**GNA15, Guanine nucleotide-binding protein subunit alpha-15, Homo sapiens**

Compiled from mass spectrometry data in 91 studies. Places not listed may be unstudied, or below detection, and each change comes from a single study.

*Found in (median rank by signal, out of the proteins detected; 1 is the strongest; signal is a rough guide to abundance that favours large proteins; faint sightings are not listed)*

* organotypic epidermis  #1600 of 6700 (1 study)
* skin organoid epidermis  #1900 of 7100 (1 study)
* CD4+ CAR-T cells  #1800 of 5100 (1 study)
* skin  #1500 of 3200 (2 studies, 310 to 2800)
* KG-1a cells  #2200 of 6000 (1 study)
* iPSC-derived microglia  #2300 of 6700 (2 studies, 2000 to 2700)
* esophageal epithelium  #1500 of 2500 (1 study)
* OCI-AML5 cells  #2300 of 5900 (1 study)
* MOLT-4 cells  #2500 of 6100 (1 study)
* T-ALL cells  #2900 of 7500 (1 study)
* bronchoalveolar lavage fluid  #2300 of 4600 (1 study)
* SK-BR-3 cells  #2700 of 5600 (1 study)
* BxPC-3 cells  #2100 of 3400 (2 studies, 2000 to 2200)
* MOLM-13 cells  #2800 of 5800 (3 studies, 2100 to 3200)
* MCF10A cells  #3200 of 7200 (5 studies, 2400 to 5000)
* MV4-11 cells  #3200 of 7000 (4 studies, 2000 to 4600)
* ME-1 cells  #3000 of 5800 (1 study)
* bronchial epithelial cells (Homo sapiens with Severe acute respiratory syndrome-related coronavirus)  #2900 of 5400 (1 study)
* EOL-1 cells  #3000 of 5900 (1 study)
* AML cells  #2900 of 5400 (2 studies, 2400 to 3400)
* bronchial epithelial cells (Homo sapiens with Severe acute respiratory syndrome coronavirus 2)  #2900 of 5400 (1 study)
* TEX cells  #3400 of 6800 (1 study)
* leukemic stem/progenitor cells  #3600 of 7800 (1 study)
* iPSC-derived macrophages  #3900 of 9100 (1 study)
* esophagus  #3300 of 6000 (1 study)
* CD8+ CAR-T cells  #3400 of 6400 (1 study)
* KBM-7 cells  #3700 of 7500 (1 study)
* HL-60 cells  #3200 of 5500 (2 studies, 2800 to 3500)
* KG-1 cells  #3300 of 6000 (1 study)
* MDA-MB-231-LM2 cells  #3200 of 5600 (1 study)
* COR-L24 cells  #4000 of 8500 (1 study)
* monocyte-derived macrophages  #3300 of 5800 (2 studies, 2700 to 3900)
* bronchial epithelial cells  #3300 of 5500 (1 study)
* MDA-MB-231 cells  #4400 of 9300 (5 studies, 2600 to 6200)
* mobilized peripheral blood CD34+ cells  #4200 of 8300 (1 study)
* urothelial cells (Homo sapiens with BK polyomavirus)  #4000 of 7500 (1 study)
* THP-1 cells  #3600 of 6100 (4 studies, 3100 to 3900)
* T47D cells  #3500 of 5600 (1 study)
* HaCaT cells  #4300 of 8400 (3 studies, 3700 to 4400)
* urothelial cells  #4100 of 7500 (1 study)
* THP-1 macrophages (Homo sapiens with Vaccinia virus)  #4100 of 7200 (1 study)
* peripheral blood leukemia cells  #3600 of 5800 (1 study)
* pleura  #3600 of 5500 (1 study)
* H441 cells  #4200 of 7700 (2 studies, 3700 to 4800)
* THP-1 macrophages  #3900 of 6300 (2 studies, 3700 to 4100)
* PLB-985 cells  #3800 of 5900 (1 study)
* SUM159PT cells  #3900 of 6400 (2 studies, 3500 to 4400)
* Jurkat cells  #4000 of 6700 (8 studies, middle half 3500 to 4500)
* N/TERT-1 keratinocytes  #4100 of 6900 (1 study)
* BT-474 cells  #3700 of 5600 (1 study)
* EGI-1 cells  #3800 of 5800 (1 study)
* head and neck squamous cell carcinoma tumor  #4900 of 9200 (1 study)
* RS4;11 cells  #3900 of 5800 (1 study)
* SEM cells  #4600 of 8100 (1 study)
* HaCaT cells (Homo sapiens with Human alphaherpesvirus 1)  #4000 of 5800 (1 study)
* CD34+ hematopoietic stem/progenitor cells  #4400 of 7000 (1 study)
* CD4+ T cells  #4700 of 7700 (2 studies, 4400 to 5100)
* microglia  #4800 of 7200 (1 study)
* NCI-H1975 cells  #5100 of 7900 (1 study)
* NALM-6 cells  #5200 of 8100 (1 study)
* A431 cells  #5400 of 7900 (1 study)
* prefrontal cortex  #5900 of 8500 (1 study)

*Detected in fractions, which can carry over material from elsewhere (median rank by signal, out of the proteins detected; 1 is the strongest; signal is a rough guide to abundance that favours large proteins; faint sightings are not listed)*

* Jurkat cells, SMA-resistant membranes  #160 of 1500 (1 study)
* MCF10A cells, extracellular vesicles  #340 of 2100 (1 study)
* MDA-MB-231 cells, extracellular vesicles  #400 of 2100 (1 study)
* KE-37 cells, centrosomes  #520 of 3000 (1 study)
* Jurkat cells, extracellular vesicles  #830 of 4600 (1 study)
* nasal epithelial cells, mucus  #950 of 4000 (1 study)
* bronchial epithelial cells, mucus  #1000 of 4000 (1 study)

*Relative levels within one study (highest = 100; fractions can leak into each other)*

* HCC70 cells 100, HCC1937 cells 97, HCC1954 cells 97, HCC1187 cells 78, down to SK-BR-3 cells 50
* MDA-MB-231 cells 100, MDA-MB-468 cells 71, MDA-MB-453 cells 64, HCC1937 cells 64, down to HCC2157 cells 48
* REH cells cell surface 100, TOM-1 cells cell surface 63, BEL-1 cells cell surface 43, SUP-B15 cells cell surface 36, down to BV-173 cells cell surface 34
* KG-1a cells 100, OCI-AML5 cells 87, HL-60 cells 61, ME-1 cells 56, down to MM6 cells 6
* COG-LL-317 cells 100, KARPAS-45 cells 99, DND-41 cells 97, MOLT-17 cells 87, down to TANOUE cells 15
* COR-L24 cells 100, SU.86.86 cells 20, KYSE-270 cells 16
* NCI-H1975 cells culture medium 100
* fractions of MDA-MB-231 cells: small extracellular vesicles 100, blebbisomes 83, motile vesicles 77, large extracellular vesicles 39

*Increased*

* human acute myeloid leukaemia cells | TGS1 knockdown vs control shRNA | 1.5-fold (n=3)
* extracellular vesicles isolated from human amniotic fluid | term vs second trimester gestation | 3-fold (n=6)
* primary B cells isolated from human peripheral blood and cultured | EBV infection (4 days) vs uninfected | 2.4-fold (n=3)
* primary B cells isolated from human peripheral blood and cultured | EBV infection (7 days) vs uninfected | 3.2-fold (n=3)
* primary B cells isolated from human peripheral blood and cultured | EBV infection (14 days) vs uninfected | 4.3-fold (n=3)
* primary B cells isolated from human peripheral blood and cultured | EBV infection (28 days) vs uninfected | 4.2-fold (n=3)
* membrane proteins from human lung adenocarcinoma cell lines | CL1-5 cell line vs CL1-0 cell line | quantified only in CL1-5 (n=3)
* human PaTu-8902 pancreatic cancer cells | 500 nM brequinar (7 days) vs DMSO | 1.4-fold (n=3)
* human PaTu-8902 pancreatic cancer cells | 5 uM brequinar (7 days) vs DMSO | 1.4-fold (n=3)
* skin tape strips from adults with moderate-to-severe atopic dermatitis, abrocitinib arm | abrocitinib 4 weeks vs before treatment, lesional skin | 2.3-fold (n=11)
* in vitro stimulated primary human T cells | chronic vs acute stimulation at day 8 | 6.1-fold (n=3)
* PMA-differentiated human THP-1 macrophages | MVA infection (12 h) vs mock-infected (12 h) | 1.3-fold (n=2)
* PMA-differentiated human THP-1 macrophages | MVA infection with cytosine arabinoside (12 h) vs mock-infected (12 h) | 1.3-fold (n=2)

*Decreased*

* FACS-sorted erythroid cells from in vitro differentiation of human CD34+ hematopoietic stem and progenitor cells | late basophilic stage vs proerythroblast/early basophilic stage | 1.8-fold (n=4)
* FACS-sorted erythroid cells from in vitro differentiation of human CD34+ hematopoietic stem and progenitor cells | polychromatophilic stage vs late basophilic stage | 1.8-fold (n=4)
* human MCF10A cells | TGF-β1 (10 days) vs untreated | 1.3-fold (n=2)
* extracellular vesicles secreted by human MOLM-14 acute myeloid leukemia cells | 100 nM crenolanib vs DMSO control | 1.4-fold (n=3)
* extracellular vesicles secreted by human MOLM-14 acute myeloid leukemia cells | 10 nM crenolanib plus 50 nM HPI-1 vs DMSO control | 1.4-fold (n=3)
* human SUM159 breast cancer cells | MZ1-resistant vs parental | quantified only in parental (n=4)

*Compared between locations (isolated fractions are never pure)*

* washed milk fat globules from human breast milk | milk fat globule membrane fraction vs intact milk fat globules | 3.7-fold higher (n=12)
* extracellular vesicles from conditioned medium of human Jurkat cells | 30,000 g pellet vs 10,000 g pellet | 2.3-fold higher (n=3)
* extracellular vesicles from conditioned medium of human Jurkat cells | 100,000 g pellet vs 10,000 g pellet | 3.6-fold higher (n=3)